Protein abundance in whole brain of adult wild-type mice (1 to 259 of 3890)

Whole brains were taken from 3-month-old wild-type mice and lysed in urea buffer. The lysates were digested with trypsin and analysed by label-free LC-MS/MS. These animals were the controls in a study of mice lacking the glia-enriched receptors GPR37 and GPR37L1.

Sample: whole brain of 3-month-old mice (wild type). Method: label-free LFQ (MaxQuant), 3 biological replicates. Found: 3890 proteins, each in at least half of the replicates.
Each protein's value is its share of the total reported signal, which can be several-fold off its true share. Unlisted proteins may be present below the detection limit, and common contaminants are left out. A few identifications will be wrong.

gene,name,amount (%)
Actg1,"Actin, cytoplasmic 2",1.4
Tubb4b,Tubulin beta-4B chain,1.3
Tuba1b,Tubulin alpha-1B chain,1.2
Sptan1,"Spectrin alpha chain, non-erythrocytic 1",1.1
Mbp,Myelin basic protein,1
Atp1a2,Sodium/potassium-transporting ATPase subunit alpha-2,0.98
Sptbn1,"Spectrin beta chain, non-erythrocytic 1",0.91
Hba,Hemoglobin subunit alpha,0.85
Cltc,Clathrin heavy chain 1,0.84
Hbb-b1,Hemoglobin subunit beta-1,0.77
Dpysl2,Dihydropyrimidinase-related protein 2,0.73
Atp5f1a,"ATP synthase F(1) complex subunit alpha, mitochondrial",0.72
Pkm,Pyruvate kinase PKM,0.7
Cnp,"2',3'-cyclic-nucleotide 3'-phosphodiesterase",0.7
Stxbp1,Syntaxin-binding protein 1,0.68
Mdh2,"Malate dehydrogenase, mitochondrial",0.64
Atp5f1b,"ATP synthase F(1) complex catalytic subunit beta, mitochondrial",0.64
Hspa8,Heat shock cognate 71 kDa protein,0.63
Ckb,Creatine kinase B-type,0.59
Atp1a3,Sodium/potassium-transporting ATPase subunit alpha-3,0.57
Dnm1,Dynamin-1,0.56
Eno1,Alpha-enolase,0.55
Dync1h1,Cytoplasmic dynein 1 heavy chain 1,0.5
Slc25a5,ADP/ATP translocase 2,0.46
Nefl,Neurofilament light polypeptide,0.45
Hk1,Hexokinase-1,0.45
Got2,"Aspartate aminotransferase, mitochondrial",0.45
Alb,Albumin,0.44
Nsf,Vesicle-fusing ATPase,0.43
Syn1,Synapsin-1,0.43
Ywhaz,14-3-3 protein zeta/delta,0.41
Nefm,Neurofilament medium polypeptide,0.41
Aldoa,Fructose-bisphosphate aldolase A,0.41
Tubb2a,Tubulin beta-2A chain,0.41
Aco2,"Aconitate hydratase, mitochondrial",0.41
Camk2b,Calcium/calmodulin-dependent protein kinase type II subunit beta,0.4
Ywhae,14-3-3 protein epsilon,0.4
Hspd1,"60 kDa heat shock protein, mitochondrial",0.39
Hsp90ab1,Heat shock protein HSP 90-beta,0.39
Calm1,Calmodulin,0.36
Ldhb,L-lactate dehydrogenase B chain,0.36
Map1a,Microtubule-associated protein 1A,0.36
Pgk1,Phosphoglycerate kinase 1,0.35
Aldoc,Fructose-bisphosphate aldolase C,0.35
Eef1a2,Elongation factor 1-alpha 2,0.35
Map2,Microtubule-associated protein 2,0.35
Cfl1,Cofilin-1,0.35
Vdac1,Non-selective voltage-gated ion channel VDAC1,0.34
Ina,Alpha-internexin,0.34
Atp6v1a,V-type proton ATPase catalytic subunit A,0.34
Gnao1,Guanine nucleotide-binding protein G(o) subunit alpha,0.34
Glul,Glutamine synthetase,0.33
Mdh1,"Malate dehydrogenase, cytoplasmic",0.32
Camk2a,Calcium/calmodulin-dependent protein kinase type II subunit alpha,0.32
Tpi1,Triosephosphate isomerase,0.31
Plp1,Myelin proteolipid protein,0.31
Tuba4a,Tubulin alpha-4A chain,0.31
Gnb2,Guanine nucleotide-binding protein G(I)/G(S)/G(T) subunit beta-2,0.3
Gdi1,Rab GDP dissociation inhibitor alpha,0.3
Got1,"Aspartate aminotransferase, cytoplasmic",0.3
Slc1a2,Excitatory amino acid transporter 2,0.29
Ppia,Peptidyl-prolyl cis-trans isomerase A,0.29
Crmp1,Dihydropyrimidinase-related protein 1,0.28
Sptbn2,Protein Sptbn2,0.28
H2bu2/H2bc26/H2bc21,H2B.U histone 2,0.28
H2ac20/Hist2h2aa1,Histone H2A type 2-C,0.27
Atp1a1,Sodium/potassium-transporting ATPase subunit alpha-1,0.27
Ap2b1,AP-2 complex subunit beta,0.27
Eno2,Gamma-enolase,0.27
Vcp,Transitional endoplasmic reticulum ATPase,0.27
Map1b,Microtubule-associated protein 1B,0.27
Gstm1,Glutathione S-transferase Mu 1,0.26
Hsp90aa1,Heat shock protein HSP 90-alpha,0.26
Uba1,Ubiquitin-like modifier-activating enzyme 1,0.26
Idh3a,"Isocitrate dehydrogenase [NAD] subunit alpha, mitochondrial",0.25
Ank2,Ankyrin-2,0.25
Syt1,Synaptotagmin-1,0.25
Cntn1,Contactin-1,0.25
Basp1,Brain acid soluble protein 1,0.25
Ndufs1,"NADH-ubiquinone oxidoreductase 75 kDa subunit, mitochondrial",0.25
Abat,"4-aminobutyrate aminotransferase, mitochondrial",0.24
Syn2,Synapsin-2,0.24
Gpi,Glucose-6-phosphate isomerase,0.24
Ncam1,Neural cell adhesion molecule 1,0.24
Tuba1a,Tubulin alpha-1A chain,0.23
Gapdh,Glyceraldehyde-3-phosphate dehydrogenase,0.23
Glud1,"Glutamate dehydrogenase 1, mitochondrial",0.22
Stx1b,Syntaxin-1B,0.22
Pygb,"Glycogen phosphorylase, brain form",0.22
Pfkm,"ATP-dependent 6-phosphofructokinase, muscle type",0.22
Ap2a1,AP-2 complex subunit alpha-1,0.22
Ldha,L-lactate dehydrogenase A chain,0.22
Ppp3ca,Protein phosphatase 3 catalytic subunit alpha,0.21
Pebp1,Phosphatidylethanolamine-binding protein 1,0.21
Cs,"Citrate synthase, mitochondrial",0.21
Uqcrc1,"Cytochrome b-c1 complex subunit 1, mitochondrial",0.21
Ckmt1,"Creatine kinase U-type, mitochondrial",0.21
Tubb3,Tubulin beta-3 chain,0.2
Actn1,Alpha actinin 1a,0.2
Map6,Microtubule-associated protein 6,0.2
Atp2b2,Plasma membrane calcium-transporting ATPase 2,0.2
Atp6v0a1,V-type proton ATPase 116 kDa subunit a 1,0.19
Myh10,Myosin-10,0.19
Ogdh,2-oxoglutarate dehydrogenase complex component E1,0.19
Eef1a1,Elongation factor 1-alpha 1,0.19
Atp6v1b2,"V-type proton ATPase subunit B, brain isoform",0.19
Pgam1,Phosphoglycerate mutase 1,0.19
Plec,Plectin,0.19
Ywhag,14-3-3 protein gamma,0.19
Gfap,Glial fibrillary acidic protein,0.18
Atp1b1,Sodium/potassium-transporting ATPase subunit beta-1,0.18
Pdhb,"Pyruvate dehydrogenase E1 component subunit beta, mitochondrial",0.18
Atp2a2,Sarcoplasmic/endoplasmic reticulum calcium ATPase 2,0.18
Prdx6,Peroxiredoxin-6,0.18
Epb41l3,Band 4.1-like protein 3,0.18
Cycs,"Cytochrome c, somatic",0.18
Idh3b,Isocitrate dehydrogenase 3 (NAD+) beta,0.18
Rab3a,Ras-related protein Rab-3A,0.18
Nefh,Neurofilament heavy polypeptide,0.18
Atp5f1c,"ATP synthase F(1) complex subunit gamma, mitochondrial",0.17
Nme2,Nucleoside diphosphate kinase B,0.17
Immt,MICOS complex subunit Mic60,0.17
Tnr,Tenascin-R,0.17
Prdx1,Peroxiredoxin-1,0.17
Snap25,Synaptosomal-associated protein 25,0.17
Tkt,Transketolase,0.17
Snca,Alpha-synuclein,0.17
Pdha1,"Pyruvate dehydrogenase E1 component subunit alpha, somatic form, mitochondrial",0.16
Dlat,"Dihydrolipoyllysine-residue acetyltransferase component of pyruvate dehydrogenase complex, mitochondrial",0.16
Slc25a4,ADP/ATP translocase 1,0.16
Ppp2r1a,Serine/threonine-protein phosphatase 2A 65 kDa regulatory subunit A alpha isoform,0.16
Uqcrc2,"Cytochrome b-c1 complex subunit 2, mitochondrial",0.16
Atp5po,"ATP synthase peripheral stalk subunit OSCP, mitochondrial",0.16
Prdx2,Peroxiredoxin-2,0.16
Vsnl1,Visinin-like protein 1,0.16
Vdac2,Non-selective voltage-gated ion channel VDAC2,0.16
Cox4i1,"Cytochrome c oxidase subunit 4 isoform 1, mitochondrial",0.15
Arf1,ADP-ribosylation factor 1,0.15
Slc25a12,"Electrogenic aspartate/glutamate antiporter SLC25A12, mitochondrial",0.15
Eef2,Elongation factor 2,0.15
Hspa4,Heat shock 70 kDa protein 4,0.15
Slc25a3,Solute carrier family 25 member 3,0.15
Septin5,Septin-5,0.15
Thy1,Thy-1 membrane glycoprotein,0.15
Atp5pb,"ATP synthase peripheral stalk subunit b, mitochondrial",0.14
Ap2m1,AP-2 complex subunit mu,0.14
Atp2b1,Plasma membrane calcium-transporting ATPase 1,0.14
Ndrg2,Protein NDRG2,0.14
Mtco2,Cytochrome c oxidase subunit 2,0.14
Gdi2,Rab GDP dissociation inhibitor beta,0.14
Atp5pd,"ATP synthase peripheral stalk subunit d, mitochondrial",0.14
Hspa12a,Heat shock 70 kDa protein 12A,0.14
Hnrnpa2b1,Heterogeneous nuclear ribonucleoproteins A2/B1,0.14
Wdr1,WD repeat-containing protein 1,0.14
Acat1,"Acetyl-CoA acetyltransferase, mitochondrial",0.14
H4c1,Histone H4,0.14
Fasn,Fatty acid synthase,0.14
Gls,"Glutaminase kidney isoform, mitochondrial",0.14
Tufm,"Elongation factor Tu, mitochondrial",0.13
Pacsin1,Protein kinase C and casein kinase substrate in neurons protein 1,0.13
Sucla2,"Succinate--CoA ligase [ADP-forming] subunit beta, mitochondrial",0.13
Slc4a4,Electrogenic sodium bicarbonate cotransporter 1,0.13
Gpd2,"Glycerol-3-phosphate dehydrogenase, mitochondrial",0.13
Nfasc,Neurofascin,0.13
Ndufv1,"NADH dehydrogenase [ubiquinone] flavoprotein 1, mitochondrial",0.13
Slc12a5,Solute carrier family 12 member 5,0.13
Sdha,"Succinate dehydrogenase [ubiquinone] flavoprotein subunit, mitochondrial",0.13
Myo5a,Unconventional myosin-Va,0.13
Cadps,Calcium-dependent secretion activator 1,0.13
Prdx5,"Peroxiredoxin-5, mitochondrial",0.13
Snap91,Clathrin coat assembly protein AP180,0.13
Hspa9,"Stress-70 protein, mitochondrial",0.13
Ap2a2,AP-2 complex subunit alpha-2,0.13
Amph,Amphiphysin,0.13
Dnm1l,Dynamin-1-like protein,0.13
Synj1,Synaptojanin-1,0.13
Ahcyl1,S-adenosylhomocysteine hydrolase-like protein 1,0.13
Sh3gl2,Endophilin-A1,0.12
Sirt2,NAD-dependent protein deacetylase sirtuin-2,0.12
Hnrnpa3,Heterogeneous nuclear ribonucleoprotein A3,0.12
Add1,Alpha-adducin,0.12
Prkcg,Protein kinase C gamma type,0.12
Cand1,Cullin-associated NEDD8-dissociated protein 1,0.12
Ndufa9,"NADH dehydrogenase [ubiquinone] 1 alpha subcomplex subunit 9, mitochondrial",0.12
Fh,"Fumarate hydratase, mitochondrial",0.12
Gda,Guanine deaminase,0.12
Stip1,Stress-induced-phosphoprotein 1,0.12
Hist1h2bp/H2bc12/H2bc4/…,Histone H2B type 1-P,0.12
Itpr1,"Inositol 1,4,5-trisphosphate-gated calcium channel ITPR1",0.12
Park7,Parkinson disease protein 7 homolog,0.11
Dmxl2,DmX-like protein 2,0.11
Pdia3,Protein disulfide-isomerase A3,0.11
Napb,Beta-soluble NSF attachment protein,0.11
Dld,"Dihydrolipoyl dehydrogenase, mitochondrial",0.11
Npepps,Puromycin-sensitive aminopeptidase,0.11
Rac1,Ras-related C3 botulinum toxin substrate 1,0.11
Pvalb,Parvalbumin alpha,0.11
Slc3a2,Amino acid transporter heavy chain SLC3A2,0.11
Septin7,Septin-7,0.11
Fscn1,Fascin,0.11
Bsn,Protein bassoon,0.11
Tubb4a,Tubulin beta-4A chain,0.11
Ogdhl,Protein Ogdhl,0.1
Calb2,Calretinin,0.1
Plcb1,"1-phosphatidylinositol 4,5-bisphosphate phosphodiesterase beta-1",0.1
Ywhah,14-3-3 protein eta,0.1
Atp6v1e1,V-type proton ATPase subunit E 1,0.1
Uqcrfs1,"Cytochrome b-c1 complex subunit Rieske, mitochondrial",0.1
Pfkp,"ATP-dependent 6-phosphofructokinase, platelet type",0.1
Acot7,Cytosolic acyl coenzyme A thioester hydrolase,0.1
Mag,Myelin-associated glycoprotein,0.1
Ncdn,Neurochondrin,0.1
Dpysl3,Dihydropyrimidinase-related protein 3,0.1
Rtn1,Reticulon-1,0.1
Pc,"Pyruvate carboxylase, mitochondrial",0.1
Atp1b2,Sodium/potassium-transporting ATPase subunit beta-2,0.1
Atp6v0d1,V-type proton ATPase subunit d 1,0.099
Hnrnpk,Heterogeneous nuclear ribonucleoprotein K,0.099
Gnai2,Guanine nucleotide-binding protein G(i) subunit alpha-2,0.099
Tppp,Tubulin polymerization-promoting protein,0.099
Cyc1,"Cytochrome c1, heme protein, mitochondrial",0.099
Atp6v1c1,V-type proton ATPase subunit C 1,0.098
Rtn4,Reticulon-4,0.098
Ppp2ca,Serine/threonine-protein phosphatase 2A catalytic subunit alpha isoform,0.098
Dlg4,Disks large homolog 4,0.098
Septin8,Septin-8,0.098
Cox5a,"Cytochrome c oxidase subunit 5A, mitochondrial",0.097
Hspa4l,Heat shock 70 kDa protein 4L,0.097
Aldh5a1,"Succinate-semialdehyde dehydrogenase, mitochondrial",0.096
Gatd3,"Glutamine amidotransferase-like class 1 domain-containing protein 3, mitochondrial",0.096
Rab6a,Ras-related protein Rab-6A,0.094
Epb41l2,Band 4.1-like protein 2,0.094
Cct2,T-complex protein 1 subunit beta,0.093
Cct6a,T-complex protein 1 subunit zeta,0.093
Anxa5,Annexin A5,0.093
Cyfip2,Cytoplasmic FMR1-interacting protein 2,0.093
Hint1,Adenosine 5'-monophosphoramidase HINT1,0.092
Anxa6,Annexin A6,0.091
Mapt,Microtubule-associated protein tau,0.09
Ndufa10,"NADH dehydrogenase [ubiquinone] 1 alpha subcomplex subunit 10, mitochondrial",0.09
Acly,ATP-citrate synthase,0.09
Ddah1,"N(G),N(G)-dimethylarginine dimethylaminohydrolase 1",0.09
Slc25a11,Mitochondrial 2-oxoglutarate/malate carrier protein,0.09
Atp6v1h,V-type proton ATPase subunit H,0.089
Calr,Calreticulin,0.089
Opa1,"Dynamin-like GTPase OPA1, mitochondrial",0.087
Usp5,Ubiquitin carboxyl-terminal hydrolase 5,0.087
Ndufs2,"NADH dehydrogenase [ubiquinone] iron-sulfur protein 2, mitochondrial",0.087
Matr3,Matrin-3,0.086
Rap1gds1,Rap1 GTPase-GDP dissociation stimulator 1,0.086
Hspa5,Endoplasmic reticulum chaperone BiP,0.085
Tpm3,Tropomyosin alpha-3 chain,0.085
Syp,Synaptophysin,0.085
Gstp1/Gstp2,Glutathione S-transferase P 1,0.085
Hsp90b1,Endoplasmin,0.084
Bin1,Myc box-dependent-interacting protein 1,0.084
Otub1,Ubiquitin thioesterase OTUB1,0.084
Gm20425,Protein Gm20425,0.084
Rps27a/Ubb/Ubc,Ubiquitin-ribosomal protein eS31 fusion protein,0.083

Cytoskeletal proteins such as actin, tubulins and spectrins lead the list, along with the myelin proteins MBP and CNP, the Na+/K+-ATPase alpha subunits, and synaptic and neurofilament proteins, all typical of brain. Hemoglobin chains and albumin are also highly ranked, reflecting blood in the tissue. Values are each protein's share of the total protein intensity, not absolute amounts.